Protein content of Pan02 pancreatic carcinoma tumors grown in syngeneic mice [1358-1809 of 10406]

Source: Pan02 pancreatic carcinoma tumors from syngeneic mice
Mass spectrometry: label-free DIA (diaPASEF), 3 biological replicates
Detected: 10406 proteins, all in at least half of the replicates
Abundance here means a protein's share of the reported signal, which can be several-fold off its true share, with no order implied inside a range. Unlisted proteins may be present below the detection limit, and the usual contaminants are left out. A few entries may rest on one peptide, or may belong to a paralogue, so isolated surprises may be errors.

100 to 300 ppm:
Abracl [Q4KML4]
Acaa1a [Q921H8]
Acadsb [Q9DBL1]
Aco1 [P28271]
Acsl1 [P41216]
Adgre1 [Q61549]
Ahsg [P29699]
Aldh6a1 [Q9EQ20]
Anxa8 [O35640]
Apmap [Q9D7N9]
Apool [Q78IK4]
Arsb [P50429]
Atad1 [Q9D5T0]
Atpaf1 [Q811I0]
B2m [P01887]
Blmh [Q8R016]
Camk2d [Q6PHZ2]
Card9 [A2AIV8]
Cbr1 [P48758]
Ccar1 [Q8CH18]
Cd81 [P35762]
Cdc42bpg [Q80UW5]
Chp1 [P61022]
Clic4 [Q9QYB1]
Coasy [Q9DBL7]
Col4a1 [P02463]
Cops2 [P61202]
Cops4 [O88544]
Csde1 [Q91W50]
Ctnna1 [P26231]
Ctps1 [P70698]
Dazap1 [Q9JII5]
Dcps [Q9DAR7]
Ddx24 [Q9ESV0]
Ddx39a [Q8VDW0]
Dpy30 [Q99LT0]
Dtymk [P97930]
Dynlrb1 [P62627]
Eif2a [Q8BJW6]
Eif2s2 [Q99L45]
Emc1 [Q8C7X2]
Emc3 [Q99KI3]
Eral1 [Q9CZU4]
Fam162a [Q9D6U8]
Fam3c [Q91VU0]
Fbln5 [Q9WVH9]
Flot1 [O08917]
Gart [Q64737]
Glb1 [P23780]
Glipr2 [Q9CYL5]
Glrx [Q9QUH0]
Gnpda1 [O88958]
Gorasp2 [Q99JX3]
Gstm1 [P10649]
Gstm3 [P19639]
Gusb [P12265]
H2-K1 [P01901]
Hcls1 [P49710]
Hgs [Q99LI8]
Idh3g [P70404]
Ifi204 [P0DOV2]
Ikbip [Q9DBZ1]
Ilk [O55222]
Impdh2 [P24547]
Islr [Q6GU68]
Lamp2 [P17047]
Lamtor1 [Q9CQ22]
Lamtor3 [O88653]
Lrrc15 [Q80X72]
M6pr [P24668]
Map1b [P14873]
Mep1b [Q61847]
Mgst3 [Q9CPU4]
Mov10 [P23249]
Mpo [P11247]
Mri1 [Q9CQT1]
Mta2 [Q9R190]
Mtco1 [P00397]
Mtx1 [P47802]
Myh14 [Q6URW6]
Naa15 [Q80UM3]
Ncam1 [P13595]
Ndufa7 [Q9Z1P6]
Ndufb3 [Q9CQZ6]
Ndufb4 [Q9CQC7]
Niban1 [Q3UW53]
Nit2 [Q9JHW2]
Nop2 [Q922K7]
Nploc4 [P60670]
Nrdc [Q8BHG1]
Nsun2 [Q1HFZ0]
Nudt4 [Q8R2U6]
Ostf1 [Q62422]
P01631 (Ig kappa chain V-II region 26-10)
Pak2 [Q8CIN4]
Parva [Q9EPC1]
Pcyox1l [Q8C7K6]
Pdcd5 [P56812]
Pdlim2 [Q8R1G6]
Pfdn6 [Q03958]
Pgam2 [O70250]
Pld3 [O35405]
Plod1 [Q9R0E2]
Pmpca [Q9DC61]
Ppp1cb [P62141]
Ppp1r7 [Q3UM45]
Ppp3ca [P63328]
Prkag1 [O54950]
Psmb5 [O55234]
Psmc5 [P62196]
Psme3 [P61290]
Pura [P42669]
Pycr1 [Q922W5]
Rab11fip1 [Q9D620]
Rab32 [Q9CZE3]
Rab43 [Q8CG50]
Rab8b [P61028]
Rbfox2 [Q8BP71]
Rdh10 [Q8VCH7]
Rras [P10833]
Rsl1d1 [Q8BVY0]
Scpep1 [Q920A5]
Sephs1 [Q8BH69]
Sf1 [Q64213]
Sf3b5 [Q923D4]
Sgta [Q8BJU0]
Sh3glb1 [Q9JK48]
Slc25a12 [Q8BH59]
Slc25a13 [Q9QXX4]
Slc30a7 [Q9JKN1]
Smc1a [Q9CU62]
Snrnp40 [Q6PE01]
Snx1 [Q9WV80]
Spcs1 [Q9D958]
Ssrp1 [Q08943]
Stim1 [P70302]
Stom [P54116]
Stx12 [Q9ER00]
Suclg2 [Q9Z2I8]
Supt16h [Q920B9]
Sypl1 [O09117]
Tap1 [P21958]
Tbca [P48428]
Timm50 [Q9D880]
Tjp1 [P39447]
Tmem167a [Q9CR64]
Tnnc2 [P20801]
Tpd52l2 [Q9CYZ2]
Upf1 [Q9EPU0]
Usp9x [P70398]
Vta1 [Q9CR26]
Vti1b [O88384]
Wasf2 [Q8BH43]
Xpo1 [Q6P5F9]
Xrcc5 [P27641]
Yars1 [Q91WQ3]
Yipf5 [Q9EQQ2]
Zmpste24 [Q80W54]
Zyx [Q62523]

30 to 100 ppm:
Aacs [Q9D2R0]
Abhd12 [Q99LR1]
Acacb [E9Q4Z2]
Acat2 [Q8CAY6]
Acin1 [Q9JIX8]
Acot1 [O55137]
Acp2 [P24638]
Acsf2 [Q8VCW8]
Acsl5 [Q8JZR0]
Adam10 [O35598]
Adar [Q99MU3]
Adrm1 [Q9JKV1]
Adsl [P54822]
Adss1 [P28650]
Ago2 [Q8CJG0]
Aifm1 [Q9Z0X1]
Akr1b8 [P45377]
Akr7a2 [Q8CG76]
Ano6 [Q6P9J9]
Ap3b1 [Q9Z1T1]
Ap3d1 [O54774]
Apobec3 [Q99J72]
Apoo [Q9DCZ4]
Arfgef2 [A2A5R2]
Arfip1 [G5E8V9]
Arhgap17 [Q3UIA2]
Arhgef1 [Q61210]
Arhgef25 [Q9CWR0]
Atad3a [Q925I1]
Atp6v1f [Q9D1K2]
Bag2 [Q91YN9]
Bax [Q07813]
Bcas2 [Q9D287]
Bcat2 [O35855]
Bphl [Q8R164]
Brf2 [Q3UAW9]
C4b [P01029]
Cars1 [Q9ER72]
Casp6 [O08738]
Cbfb [Q08024]
Cbr2 [P08074]
Cd14 [P10810]
Cdc37 [Q61081]
Cdc5l [Q6A068]
Cdkn2c [Q60772]
Cers2 [Q924Z4]
Ces1c [P23953]
Cfb [P04186]
Cisd1 [Q91WS0]
Clic5 [Q8BXK9]
Clptm1 [Q8VBZ3]
Comt [O88587]
Cops3 [O88543]
Cops5 [O35864]
Cpne1 [Q8C166]
Cpq [Q9WVJ3]
Cpxm2 [Q9D2L5]
Crebzf [Q91ZR3]
Crtap [Q9CYD3]
Csad [Q9DBE0]
Csnk2a1 [Q60737]
Csnk2b [P67871]
Ctsa [P16675]
Cul2 [Q9D4H8]
Cybc1 [Q3TYS2]
Cyp51a1 [Q8K0C4]
Dab2 [P98078]
Dbn1 [Q9QXS6]
Dbnl [Q62418]
Dcn [P28654]
Dctn5 [Q9QZB9]
Ddx19a [Q61655]
Ddx42 [Q810A7]
Ddx46 [Q569Z5]
Dek [Q7TNV0]
Dgkh [D3YXJ0]
Dglucy [Q8BH86]
Dhfr [P00375]
Dnajb1 [Q9QYJ3]
Dnajc10 [Q9DC23]
Dnajc8 [Q6NZB0]
Dpm1 [O70152]
Dpp7 [Q9ET22]
Drg2 [Q9QXB9]
Dync1li1 [Q8R1Q8]
Dync1li2 [Q6PDL0]
Edc4 [Q3UJB9]
Eif3j2 [Q66JS6]
Eif4g2 [Q62448]
Elmo1 [Q8BPU7]
Emc2 [Q9CRD2]
Emc7 [Q9EP72]
Eml2 [Q7TNG5]
Erg28 [Q9ERY9]
Ethe1 [Q9DCM0]
Fdps [Q920E5]
Fdxr [Q61578]
Fen1 [P39749]
Fermt2 [Q8CIB5]
Flii [Q9JJ28]
Fzd2 [Q9JIP6]
Galnt1 [O08912]
Galnt2 [Q6PB93]
Gatd3 [Q9D172]
Gbp6 [A0A0G2JDV3]
Gbp7 [Q91Z40]
Gfpt1 [P47856]
Ghitm [Q91VC9]
Glrx5 [Q80Y14]
Gls [D3Z7P3]
Gng10 [Q9CXP8]
Gng5 [Q80SZ7]
Gpc1 [Q9QZF2]
Gpd2 [Q64521]
Gpx8 [Q9D7B7]
Grhpr [Q91Z53]
Grin3b [Q91ZU9]
Grpel1 [Q99LP6]
Gsr [P47791]
Gvin1 [Q80SU7]
H1-1 [P43275]
H2az1/H2az2 [P0C0S6]
Hcfc1 [Q61191]
Hexa [P29416]
Hk2 [O08528]
Hnrnpul1 [Q8VDM6]
Hspa13 [Q8BM72]
Htra2 [Q9JIY5]
Iah1 [Q9DB29]
Ifi205a [Q8CGE8]
Ifi35 [Q9D8C4]
Ipo9 [Q91YE6]
Irf2bp2 [E9Q1P8]
Irf2bpl [Q8K3X4]
Isg15 [Q64339]
Ist1 [Q9CX00]
Itih2 [Q61703]
Kank2 [Q8BX02]
Kmt2d [Q6PDK2]
Kpna2 [P52293]
Ktn1 [Q61595]
Lamtor4 [Q8CF66]
Lclat1 [Q3UN02]
Ldah [Q8BVA5]
Lgals3bp [Q07797]
Lgals9 [O08573]
Lims1 [Q99JW4]
Lsm12 [Q9D0R8]
Lsm8 [Q6ZWM4]
Luc7l3 [Q5SUF2]
Ly6e [Q64253]
Lyn [P25911]
Lyz2 [P08905]
Macf1 [Q9QXZ0]
Magt1 [Q9CQY5]
Map3k5 [O35099]
Mfsd10 [Q9D2V8]
Mmp14 [P53690]
Mob4 [Q6PEB6]
Mocs3 [A2BDX3]
Mta1 [Q8K4B0]
Mtch1 [Q791T5]
Mtnd1 [P03888]
Myl1 [P05977]
Nae1 [Q8VBW6]
Naxd [Q9CZ42]
Ncald [Q91X97]
Nceh1 [Q8BLF1]
Nckap1 [P28660]
Ncln [Q8VCM8]
Ndufab1 [Q9CR21]
Ndufaf2 [Q59J78]
Ndufb11 [O09111]
Ndufb6 [Q3UIU2]
Ndufb8 [Q9D6J5]
Ndufs7 [Q9DC70]
Nfix [P70257]
Nfu1 [Q9QZ23]
Nid1 [P10493]
Nipsnap2 [O55126]
Nisch [Q80TM9]
Nln [Q91YP2]
Nmral1 [Q8K2T1]
Nod2 [Q8K3Z0]
Nudcd2 [Q9CQ48]
Ociad1 [Q9CRD0]
P03987 (Ig gamma-3 chain C region)
P2rx4 [Q9JJX6]
P3h1 [Q3V1T4]
Paip1 [Q8VE62]
Pak1 [O88643]
Parp1 [P11103]
Pcca [Q91ZA3]
Pcmt1 [P23506]
Pcyox1 [Q9CQF9]
Pdcd10 [Q8VE70]
Pdia5 [Q921X9]
Pds5a [Q6A026]
Pds5b [Q4VA53]
Pea15 [Q62048]
Pepd [Q11136]
Pgm2 [Q7TSV4]
Pgp [Q8CHP8]
Phpt1 [Q9DAK9]
Pigk [Q9CXY9]
Pitpnb [P53811]
Plaa [P27612]
Plbd1 [Q8VCI0]
Plbd2 [Q3TCN2]
Pld4 [Q8BG07]
Plxnb2 [B2RXS4]
Pml [Q60953]
Pmm2 [Q9Z2M7]
Pmpcb [Q9CXT8]
Polr2a [P08775]
Ppme1 [Q8BVQ5]
Ppp2ca [P63330]
Prkaa1 [Q5EG47]
Prpf40a [Q9R1C7]
Prpf6 [Q91YR7]
Ptgfrn [Q9WV91]
Pycr2 [Q922Q4]
Rab22a [P35285]
Rab4b [Q91ZR1]
Rab5b [P61021]
Rad23a [P54726]
Rae1 [Q8C570]
Rala [P63321]
Ranbp2 [Q9ERU9]
Rap1gds1 [E9Q912]
Rasal1 [Q9Z268]
Rbbp7 [Q60973]
Rbm14 [Q8C2Q3]
Rcc1 [Q8VE37]
Rnps1 [Q99M28]
Rtn2 [O70622]
Sae1 [Q9R1T2]
Safb2 [Q80YR5]
Sbno1 [Q689Z5]
Septin8 [Q8CHH9]
Serbp1 [Q9CY58]
Serpina1e [Q00898]
Siglec1 [Q62230]
Slc2a1 [P17809]
Slc30a4 [O35149]
Slc35b2 [Q91ZN5]
Slc4a1 [P04919]
Smarca4 [Q3TKT4]
Smarcc1 [P97496]
Smc3 [Q9CW03]
Smchd1 [Q6P5D8]
Smu1 [Q3UKJ7]
Snrpb2 [Q9CQI7]
Snrpc [Q62241]
Snx9 [Q91VH2]
Sptb [P15508]
Sqor [Q9R112]
Sqstm1 [Q64337]
Srp54 [P14576]
Srp68 [Q8BMA6]
Srp9 [P49962]
Srpra [Q9DBG7]
Stab1 [Q8R4Y4]
Stk24 [Q99KH8]
Tars3 [Q8BLY2]
Tax1bp3 [Q9DBG9]
Tcea1 [P10711]
Tcerg1 [Q8CGF7]
Tgtp2/Tgtp1 [Q3T9E4]
Thop1 [Q8C1A5]
Timm8a1 [Q9WVA2]
Tm4sf1 [Q64302]
Tmed4 [Q8R1V4]
Tmem214 [Q8BM55]
Tmtc3 [Q8BRH0]
Tnpo2 [Q99LG2]
Top2a [Q01320]
Trmt112 [Q9DCG9]
Twf2 [Q9Z0P5]
Txndc12 [Q9CQU0]
U2surp [Q6NV83]
Ube2v2 [Q9D2M8]
Ubl5 [Q9EPV8]
Ubqln1 [Q8R317]
Ubr4 [A2AN08]
Ufc1 [Q9CR09]
Ufm1 [P61961]
Umps [P13439]
Vamp8 [O70404]
Vbp1 [P61759]
Vma21 [Q78T54]
Wars2 [Q9CYK1]
Xrcc6 [P23475]